**dagK (Diacylglycerol kinase), Bacillus subtilis**

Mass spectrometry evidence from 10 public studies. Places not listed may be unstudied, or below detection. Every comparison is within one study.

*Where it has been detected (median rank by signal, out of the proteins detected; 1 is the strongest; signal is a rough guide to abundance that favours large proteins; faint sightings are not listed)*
- spores and germinating cells; #530 of 1500 (1 study)
- cultured cells; #730 of 1700 (6 studies, 560 to 970)
- spores; #770 of 1500 (2 studies, 680 to 860)
- pellicle biofilm; #1100 of 2500 (1 study)

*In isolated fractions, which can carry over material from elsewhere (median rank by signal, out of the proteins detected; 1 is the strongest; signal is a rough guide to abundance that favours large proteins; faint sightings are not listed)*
- cultured cells, soluble fraction; #430 of 1700 (1 study)

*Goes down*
- Bacillus subtilis PY79 cells with stop codons in rsbRA and rsbS and deletion of other stressosome components; 3% ethanol (60 min) vs untreated, in rsbRA/rsbS stop-codon strain: 1.5× (n=3)